## Mus musculus Junctional adhesion molecule A (F11r) [O88792]

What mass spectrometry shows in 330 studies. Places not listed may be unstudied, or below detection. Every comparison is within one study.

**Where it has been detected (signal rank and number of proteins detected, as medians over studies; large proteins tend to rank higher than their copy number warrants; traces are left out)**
- splenic red pulp macrophages  no. 45 of 6400 (1 study)
- hepatoma cells  no. 340 of 8600 (1 study)
- MEF cells  no. 370 of 5100 (1 study)
- glomerular endothelial cells  no. 460 of 4000 (1 study)
- urine  no. 180 of 580 (5 studies, 84 to 580)
- intestinal epithelial cells  no. 640 of 7300 (1 study)
- cerebral microvessels  no. 360 of 2300 (1 study)
- pancreatic cancer cells  no. 750 of 7100 (1 study)
- glomeruli  no. 930 of 9700 (1 study)
- tenocytes  no. 780 of 6200 (1 study)
- microglia  no. 860 of 6100 (8 studies, middle half 650 to 1100)
- cultured microglia  no. 930 of 7000 (1 study)
- podocytes  no. 830 of 5500 (2 studies, 790 to 860)
- liver-recruited macrophages  no. 820 of 4600 (1 study)
- small intestine epithelium  no. 820 of 4200 (2 studies, 680 to 960)
- lung  no. 920 of 5400 (20 studies, middle half 530 to 1200)
- bEnd.3 cells  no. 930 of 5300 (2 studies, 860 to 990)
- sciatic nerve  no. 1100 of 7000 (3 studies, 940 to 1700)
- AML12 cells  no. 850 of 4100 (3 studies, 620 to 1000)
- gonadal adipose tissue  no. 1100 of 6400 (1 study)
- kidney tubules  no. 1100 of 6100 (2 studies, 980 to 1200)
- cecal submucosal edema  no. 650 of 2100 (1 study)
- colon epithelium (Mus musculus with Citrobacter rodentium)  no. 1200 of 6300 (1 study)
- pancreatic epithelial cells  no. 1100 of 5400 (1 study)
- intestine  no. 1300 of 7600 (3 studies, 1100 to 3000)
- small intestine  no. 1200 of 6000 (2 studies, 1000 to 1400)
- feces (microbial community with Mus musculus)  no. 440 of 750 (1 study)
- lung tumor  no. 1200 of 5500 (1 study)
- large intestine  no. 1400 of 7300 (1 study)
- hepatocytes  no. 1200 of 5300 (4 studies, 890 to 2700)
- blastocyst  no. 1100 of 4300 (4 studies, 420 to 1400)
- kidney glomerulus  no. 1500 of 8800 (1 study)
- stomach  no. 1500 of 7700 (3 studies, 1400 to 2100)
- lung fibroblasts  no. 1500 of 7100 (1 study)
- spinal cord macrophages  no. 1600 of 8400 (1 study)
- mesangial cells  no. 1100 of 3500 (1 study)
- jejunum  no. 1400 of 5400 (3 studies, 450 to 1800)
- aorta  no. 1300 of 4800 (1 study)
- lung endothelial cells  no. 580 of 900 (1 study)
- glomerulus  no. 1200 of 4200 (5 studies, 340 to 2000)
- ileum  no. 1500 of 6100 (1 study)
- distal colon  no. 1500 of 6000 (1 study)
- gonadal white adipose tissue  no. 650 of 1000 (1 study)
- superior mesenteric artery  no. 1000 of 2400 (1 study)
- liver sinusoidal endothelial cells  no. 1700 of 6500 (1 study)
- iKras PDAC cells  no. 1500 of 5100 (1 study)
- cecal contents (microbial community with Mus musculus)  no. 900 of 1800 (1 study)
- Hepa 1-6 cells  no. 1700 of 6100 (2 studies, 1300 to 2000)
- skeletal muscle  no. 1900 of 7500 (2 studies, 1100 to 2700)
- brain endothelial cells  no. 1400 of 4300 (5 studies, 370 to 2500)
- proximal colon  no. 1700 of 5900 (1 study)
- testis  no. 1900 of 7200 (5 studies, 1300 to 3700)
- submandibular gland  no. 1400 of 3900 (1 study)
- mIMCD-3 cells  no. 1700 of 5100 (2 studies, 830 to 2500)
- RIL-175 cells  no. 1000 of 1900 (1 study)
- forebrain  no. 2100 of 7600 (1 study)
- gonadal white adipocytes  no. 2100 of 7600 (1 study)
- granulosa cells  no. 1400 of 3200 (1 study)
- lung adenocarcinoma cells  no. 1800 of 5500 (1 study)
- gastric epithelial cells  no. 1600 of 4400 (1 study)
- paw skin  no. 2100 of 6900 (2 studies, 1400 to 2700)
- pancreatic cancer organoids  no. 1800 of 5100 (1 study)
- inhibitory forebrain neurons  no. 1500 of 3800 (1 study)
- pancreas  no. 2200 of 7400 (2 studies, 2100 to 2300)
- cardiomyocytes  no. 1900 of 5800 (2 studies, 1100 to 2800)
- KP-1 cells  no. 1500 of 3600 (1 study)
- pancreatic islets  no. 2200 of 7200 (4 studies, 2000 to 3500)
- cortical thymic epithelial cells  no. 1400 of 2900 (1 study)
- morula  no. 1700 of 4300 (2 studies, 1200 to 2200)
- pulmonary artery smooth muscle cells  no. 1200 of 2200 (1 study)
- KPK cells  no. 1600 of 3700 (1 study)
- Paneth cells (Mus musculus with Salmonella enterica)  no. 1800 of 4600 (1 study)
- primary hepatocytes  no. 1900 of 4900 (2 studies, 1600 to 2200)
- thoracic aorta  no. 2400 of 7900 (1 study)
- alveolar type 2 cells  no. 1700 of 3700 (1 study)
- cardiac outflow tract  no. 2200 of 6200 (1 study)
- kidney  no. 2000 of 5500 (22 studies, middle half 1600 to 2500)
- liver endothelial cells  no. 1800 of 4100 (1 study)
- thymus  no. 2500 of 7900 (2 studies, 2100 to 2800)
- cortical GFP-negative cells  no. 1800 of 3900 (2 studies, 1400 to 2100)
- subcutaneous adipose tissue  no. 2200 of 6200 (2 studies, 2200 to 2300)
- brown adipose tissue  no. 2000 of 4700 (7 studies, 1300 to 3000)
- bone marrow-derived macrophages  no. 2400 of 7100 (2 studies, 1700 to 3200)
- colon  no. 1800 of 3700 (10 studies, middle half 1600 to 1900)
- adipose tissue  no. 2400 of 6500 (1 study)
- bronchoalveolar lavage fluid  no. 1300 of 1900 (2 studies, 690 to 1900)
- visceral adipose tissue  no. 2400 of 6300 (2 studies, 2300 to 2400)
- cecum  no. 2000 of 4200 (1 study)
- sublingual gland  no. 1900 of 3900 (1 study)
- lymph node fibroblastic reticular cells  no. 1600 of 2800 (1 study)
- intestinal organoids  no. 2100 of 4600 (3 studies, 980 to 2400)
- colon epithelial cells  no. 2100 of 4700 (5 studies, 690 to 3800)
- subcutaneous white adipose tissue  no. 2400 of 6100 (3 studies, 1500 to 2400)
- small cell lung cancer cells  no. 2400 of 5700 (1 study)
- C2C12 myotubes  no. 1700 of 3000 (2 studies, 1600 to 1900)
- renal proximal tubule cells  no. 1400 of 2000 (1 study)
- prostate  no. 1800 of 3100 (2 studies, 1700 to 1800)
- left atrium  no. 2300 of 5300 (2 studies, 1400 to 3200)
- dorsal root ganglion  no. 2800 of 7900 (3 studies, 2300 to 3100)
- heart  no. 2200 of 4600 (15 studies, middle half 1800 to 2500)
- spleen  no. 2800 of 7800 (6 studies, 1900 to 3500)
- liver  no. 2300 of 5200 (65 studies, middle half 1900 to 2800)
- right atrium  no. 2400 of 5500 (2 studies, 1500 to 3400)
- reprogrammed hepatocytes  no. 2000 of 3800 (1 study)
- Paneth cells  no. 2200 of 4600 (1 study)
- muscle  no. 2000 of 3500 (1 study)
- saliva  no. 1800 of 2700 (1 study)
- embryonic fibroblasts  no. 2900 of 6900 (8 studies, middle half 2000 to 3300)
- CGR8 cells  no. 2700 of 6000 (1 study)
- lung neutrophils  no. 2100 of 3800 (1 study)
- LM3 cells  no. 2600 of 5800 (1 study)
- tendon  no. 2100 of 3600 (1 study)
- epididymal white adipose tissue  no. 2800 of 6200 (3 studies, 2000 to 2800)
- ovary  no. 3000 of 6900 (2 studies, 2700 to 3200)
- C2C12 cells  no. 2800 of 6100 (2 studies, 1700 to 3900)
- CLU177 cells  no. 2300 of 4100 (1 study)
- MIN6 cells  no. 3400 of 8300 (1 study)
- peripheral nerve  no. 2000 of 2900 (1 study)
- NCU10K cells  no. 2300 of 3600 (1 study)
- embryo  no. 2900 of 5700 (1 study)
- MH22a cells  no. 3100 of 6300 (1 study)
- cortex  no. 3400 of 6700 (1 study)
- left ventricle  no. 2900 of 4900 (4 studies, 1700 to 3300)
- CD8+ T cells  no. 3800 of 7700 (1 study)
- quadriceps muscle  no. 2700 of 4000 (1 study)
- soleus muscle  no. 3000 of 4900 (2 studies, 2700 to 3400)
- embryonic stem cells  no. 3100 of 5100 (16 studies, middle half 2500 to 3200)
- right ventricle  no. 3100 of 4900 (3 studies, 1500 to 3300)
- skin fibroblasts  no. 3300 of 5400 (1 study)
- pluripotent stem cells  no. 4000 of 7000 (1 study)
- bone marrow  no. 4100 of 7600 (2 studies, 2100 to 6200)
- nucleus accumbens  no. 3500 of 5400 (1 study)
- head  no. 3700 of 5800 (1 study)
- gastruloids  no. 3800 of 5500 (1 study)
- spermatogonia  no. 4400 of 7300 (1 study)
- MutuDC cells  no. 4200 of 6400 (1 study)
- somites  no. 4500 of 7500 (1 study)
- hippocampus  no. 4900 of 7700 (3 studies, 3300 to 5400)
- brain  no. 5000 of 7900 (6 studies, 4200 to 5900)
- anterior presomitic mesoderm  no. 5100 of 7500 (1 study)
- posterior presomitic mesoderm  no. 5100 of 7400 (1 study)

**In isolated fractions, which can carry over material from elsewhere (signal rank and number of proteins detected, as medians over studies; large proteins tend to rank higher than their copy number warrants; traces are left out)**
- embryonic fibroblasts, cell surface  no. 12 of 570 (1 study)
- small intestinal epithelial cells, membranes  no. 100 of 6400 (1 study)
- pancreatic cancer cells, cell surface  no. 45 of 590 (1 study)
- brain microvessels, microvascular fragments  no. 260 of 9100 (1 study)
- prostate organoids, culture medium  no. 62 of 310 (1 study)
- keratinocytes, culture medium  no. 73 of 330 (1 study)
- lung, extracellular vesicles  no. 230 of 2600 (1 study)
- brain, extracellular vesicles  no. 290 of 3700 (1 study)
- embryonic stem cells, cell surface  no. 160 of 1000 (1 study)
- brain endothelial cells, extracellular vesicles  no. 550 of 4900 (1 study)
- 8661 pancreatic cancer cells, culture medium  no. 450 of 2600 (1 study)
- dental epithelium, nucleus  no. 440 of 2000 (1 study)
- brown adipocytes, mitochondria  no. 580 of 3200 (1 study)
- hepatic stellate cells, membranes  no. 680 of 3900 (1 study)
- gonadal white adipocytes, culture medium  no. 1100 of 6900 (1 study)
- small intestinal epithelial cells, cytosol  no. 1000 of 4900 (1 study)
- dermal microvascular endothelial cells, extracellular vesicles  no. 890 of 3300 (1 study)
- MH-S cells, extracellular vesicles  no. 1100 of 4300 (1 study)
- lung, nuclear extract  no. 1400 of 7400 (1 study)
- bone marrow, membranes  no. 1700 of 8900 (1 study)

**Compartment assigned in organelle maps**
- plasma membrane  liver, E14TG2a cells

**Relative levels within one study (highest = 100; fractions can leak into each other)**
- glomerular endothelial cells 100, podocytes 63, mesangial cells 32
- kidney 100, liver 86, brain 37
- lung 100, kidney 2
- blastocyst 100, morula 52, 8-cell embryo 30, 4-cell embryo 6
- cultured microglia 100, microglia 82
- kidney 100, liver 75, brain 37
- lung 100, gonadal adipose tissue 52, small intestine 46, heart 43, down to bone marrow 20
- sciatic nerve 100, dorsal root ganglion 38, paw skin 27, dorsal spinal cord 13
- fractions of 4T1 cells: motile vesicles 100, small extracellular vesicles 25, blebbisomes 12, 2800 g pellet 7, down to large extracellular vesicles 4

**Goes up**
- 8-cell embryo vs 4-cell embryo — mouse oocytes and preimplantation embryos — 5.4-fold (n=3)
- blastocyst vs full-grown oocyte — blastocysts from C57BL/6J female x PWK/PhJ male mice, cultured in vitro from 8-cell embryos vs full-grown oocytes of C57BL/6J female mice — quantified only in Blastocyst (n=2)
- Compound 27 Elovl1 inhibitor (5 days) vs vehicle — cytoplasmic fraction of bone marrow cells from INR leukemic mice co-cultured with bone marrow endothelial cells — 3.4-fold (n=3)
- Compound 27 Elovl1 inhibitor (7 days) vs vehicle — membrane fraction of bone marrow cells from INR leukemic mice co-cultured with bone marrow endothelial cells — 2.3-fold (n=3)
- high-fat diet vs normal chow diet — interscapular brown adipose tissue of mice — 1.8-fold (n=4)
- day 3 vs day 0 of reprogramming, wild-type — mouse embryonic fibroblasts and early iPSC colonies during reprogramming with Yamanaka factors — 3-fold (n=3)
- day 3 vs day 0 of reprogramming, CYLD-deficient — mouse embryonic fibroblasts and early iPSC colonies during reprogramming with Yamanaka factors — 3.3-fold (n=3)
- 24 h of epiblast-like cell induction vs untreated — mouse embryonic stem cells (E14TG2a) differentiated towards epiblast-like cells — 1.7-fold (n=4)
- 48 h of epiblast-like cell induction vs untreated — mouse embryonic stem cells (E14TG2a) differentiated towards epiblast-like cells — 2.6-fold (n=4)
- 72 h of epiblast-like cell induction vs untreated — mouse embryonic stem cells (E14TG2a) differentiated towards epiblast-like cells — 2.1-fold (n=4)
- epiblast-like stem cells (72 h) vs 2iL ground state — mouse E14Tg2a embryonic stem cells — 2.3-fold (n=3)
- 2iL to serum/LIF for 3 days vs 2iL — mouse E14Tg2a embryonic stem cells — 2.7-fold (n=3)
- 2iL to serum/LIF for 7 days vs 2iL — mouse E14Tg2a embryonic stem cells — 1.8-fold (n=3)
- epiblast-like cells (48 h differentiation) vs naive embryonic stem cells, both wild type — epiblast-like cells differentiated for 48 h from mouse J1 embryonic stem cells vs naive mouse J1 embryonic stem cells cultured in 2i/LIF — 2.2-fold (n=3)
- 48 h vs 0 h — mouse embryonic stem cell-derived gastruloids — 1.7-fold (n=3)
- 120 h vs 0 h — mouse embryonic stem cell-derived gastruloids — 1.6-fold (n=3)
- 6-AN/Cys@ZIF-8 (24 h) vs untreated — mouse Hepa1-6 hepatoma cells — 1.8-fold (n=4)
- long-acting glucagon analogue vs vehicle, chow diet — liver of mice — 1.9-fold (n=4)
- osmotic stress (sucrose 450 mosm/L, 24 h) vs control medium, both mock transfected — mouse embryonic fibroblast (MEF) cells — 1.5-fold (n=5)
- Ndufs4 knockout vs non-targeting control — allograft tumors of mouse melanoma cells grown in C57BL/6 mice — 1.7-fold (n=4)
- CpG vs mock — MutuDC dendritic cell line from mouse — 2.5-fold (n=3)
- bafilomycin A1 vs mock — MutuDC dendritic cell line from mouse — 2.3-fold (n=3)
- chronic hypoxia added to high-fat diet and L-NAME vs high-fat diet and L-NAME alone — right ventricle of adult mice — 1.6-fold (n=5)
- 14-week-old vs 4-week-old females — sciatic nerve of C57BL/6J mice — 1.6-fold (n=3)
- early pachytene vs zygotene spermatocytes — sorted male germ cells from mouse testis — 3.7-fold (n=3)

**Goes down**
- trametinib plus nintedanib (3 days) vs untreated — secreted proteins in concentrated culture supernatant of mouse 9091 pancreatic cancer cells — 1.6-fold (n=3)
- ZNG1 mutant vs wild type, both with Beng50 — cultured mouse cells with mutant ZNG1 vs cultured mouse cells with wild-type ZNG1 — 1.8-fold (n=4)
- 72 h vs 0 h — mouse embryonic stem cell-derived gastruloids — 1.7-fold (n=3)
- medium from Atg7 knockout adipocytes vs medium from wild type adipocytes, both on high-fat diet — medium conditioned for 24 h by gonadal white adipose tissue adipocytes from high-fat-diet-fed mice — 4.1-fold (n=4)
- bleomycin (21 days) vs PBS, in wild type — lung of adult C57BL/6J mice — 1.3-fold (n=3)
- APP NL-G-F knock-in vs wild type, 12 months old — CD11b-positive microglia isolated from cerebrum of mice — 2.1-fold (n=3)
- BB94 vs DMSO — conditioned medium of cultured pancreatic cancer cells derived from KPCP mouse tumors — 1.8-fold (n=3)

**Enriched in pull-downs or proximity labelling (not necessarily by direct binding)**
- FZD4-BioID pull-down vs GFP-BioID pull-down — streptavidin pull-downs of V5-FZD4-BioID from mouse bEnd.3 brain endothelial cells vs streptavidin pull-downs of GFP-BioID from mouse bEnd.3 brain endothelial cells — 3-fold (n=2)

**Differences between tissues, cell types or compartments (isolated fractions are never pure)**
- MoVes vs small EVs — extracellular vesicles from mouse 4T1 breast cancer cells — 4.4-fold higher (n=3)
- MoVes vs large EVs — extracellular vesicles from mouse 4T1 breast cancer cells — 22-fold higher (n=3)
- brain capillary fraction vs whole brain lysate — Mus musculus — 7.3-fold higher (n=4)
- isolated brain endothelial cells vs full brain tissue — Mus musculus — 7.2-fold higher (n=4)
- GFP-positive interneurons vs GFP-negative cells, both from sham mice — Mus musculus — quantified only in Sham GFP- (n=6)
- GFP-positive interneurons vs GFP-negative cells, both sham — Mus musculus — quantified only in GFP- sham (n=6)
- cTECs vs mTECs — Mus musculus — 1.5-fold lower (n=3)
- dorsal spinal cord vs dorsal root ganglia — Mus musculus — 2.7-fold lower (n=6)
- kidney vs brain — Mus musculus — 2.6-fold higher (n=2)
- kidney vs brain — Mus musculus — 2.7-fold higher (n=2)
- liver vs brain — Mus musculus — 2.3-fold higher (n=2)
- liver vs brain — Mus musculus — 2-fold higher (n=2)
- lung vs kidney — Mus musculus — 54-fold higher (n=3)
- lung vs liver, ZT7 — Mus musculus nuclear extract — 14-fold higher (n=3)
- lung vs liver, ZT10 — Mus musculus nuclear extract — 8.2-fold higher (n=3)
- mesangial cells vs endothelial cells — Mus musculus — 2.9-fold lower (n=5)
- podocytes vs endothelial cells — Mus musculus — 1.6-fold lower (n=5)
- epithelial cell-enriched fraction vs whole jejunum tissue — Mus musculus — 2.1-fold higher (n=9)

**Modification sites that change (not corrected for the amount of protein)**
- S285 phosphorylation (O88792): insulin (100 nM, 10 min) vs no insulin, in control cells — mouse 3T3-L1 adipocytes differentiated in culture — 5.3-fold lower (n=6)
- S285 phosphorylation (O88792): dexamethasone vs untreated, both insulin-stimulated — mouse 3T3-L1 adipocytes differentiated in culture — 6.7-fold higher (n=4)
- S285 phosphorylation (O88792): TNF vs untreated, both insulin-stimulated — mouse 3T3-L1 adipocytes differentiated in culture — 4.9-fold higher (n=4)
- S285 phosphorylation (O88792): HBSS starvation (1 h) vs fed DMEM, in ULK1-re-expressing cells — ULK1/ULK2 double knockout mouse embryonic fibroblasts — 1.9-fold higher (n=5)
- S285 phosphorylation (UID98961): 0.1 Gy X-rays vs unirradiated, 0.5 h after irradiation — mouse IB10 embryonic stem cells — 1.9-fold lower (n=6)
- S285 phosphorylation (UID98961): 1 Gy X-rays vs unirradiated, 0.5 h after irradiation — mouse IB10 embryonic stem cells — 1.8-fold lower (n=6)
- S285 phosphorylation (UID98961): 0.1 Gy X-rays vs unirradiated, 24 h after irradiation — mouse IB10 embryonic stem cells — 2-fold lower (n=6)
- S285 phosphorylation (O88792): 32 °C vs 37 °C, both in 350 mOsm/l medium — quiescent primary lung fibroblasts from mice, grown to confluence in culture — 2-fold lower (n=2)
- S285 phosphorylation (O88792): Fgfr2 lacking exon 18 overexpression vs GFP — mouse NMuMG mammary epithelial cells stably expressing the indicated construct — 3.6-fold lower (n=4)
- S288 phosphorylation (O88792): TrkC D240A;D242A knock-in vs wild type — cortex of 4-6 week-old mice — 1.3-fold lower (n=4)
- S288 phosphorylation (UID98962): 0.1 Gy X-rays vs unirradiated, 0.5 h after irradiation — mouse IB10 embryonic stem cells — 1.8-fold lower (n=6)
- S288 phosphorylation (UID98962): 1 Gy X-rays vs unirradiated, 0.5 h after irradiation — mouse IB10 embryonic stem cells — 1.6-fold lower (n=6)
- S288 phosphorylation (UID98962): 0.1 Gy X-rays vs unirradiated, 24 h after irradiation — mouse IB10 embryonic stem cells — 2-fold lower (n=6)
- S288 phosphorylation (O88792): 32 °C vs 37 °C, both in 350 mOsm/l medium — quiescent primary lung fibroblasts from mice, grown to confluence in culture — 1.7-fold lower (n=2)
- S288 phosphorylation (O88792): Fgfr2 lacking exon 18 overexpression vs GFP — mouse NMuMG mammary epithelial cells stably expressing the indicated construct — 2.3-fold lower (n=4)
- S288 phosphorylation (O88792): Fgfr2 lacking exon 18 fused to Bicc1 vs full-length Fgfr2 fused to Bicc1 — mouse NMuMG mammary epithelial cells stably expressing the indicated construct — 1.6-fold lower (n=3)
- S297 phosphorylation (O88792): 32 °C vs 37 °C, both in 350 mOsm/l medium — quiescent primary lung fibroblasts from mice, grown to confluence in culture — 1.7-fold lower (n=2)
- T286 phosphorylation (O88792): dexamethasone vs untreated, both unstimulated — mouse 3T3-L1 adipocytes differentiated in culture — 7.1-fold higher (n=4)
- T286 phosphorylation (O88792): EPO vs untreated, wild-type JAK2 — mouse Ba/F3 pro-B cells expressing JAK2 — 1.5-fold higher (n=4)
- T286 phosphorylation (UID133996): 1 Gy X-rays vs unirradiated, 5 min after irradiation — mouse IB10 embryonic stem cells — 2.2-fold lower (n=6)
- T286 phosphorylation (UID133996): 0.1 Gy X-rays vs unirradiated, 0.5 h after irradiation — mouse IB10 embryonic stem cells — 1.7-fold lower (n=6)
- T286 phosphorylation (O88792): 32 °C vs 37 °C, both in 350 mOsm/l medium — quiescent primary lung fibroblasts from mice, grown to confluence in culture — 1.6-fold lower (n=2)
- T286 phosphorylation (O88792): Fgfr2 lacking exon 18 overexpression vs GFP — mouse NMuMG mammary epithelial cells stably expressing the indicated construct — 2.3-fold lower (n=4)
- T286 phosphorylation (O88792): Fgfr2 lacking exon 18 fused to Bicc1 vs full-length Fgfr2 fused to Bicc1 — mouse NMuMG mammary epithelial cells stably expressing the indicated construct — 2.3-fold lower (n=3)
- Y281 phosphotyrosine (O88792): Fgfr2 lacking exon 18 vs full-length Fgfr2 — mouse NMuMG mammary epithelial cells stably expressing the indicated construct — 2.5-fold lower (n=3)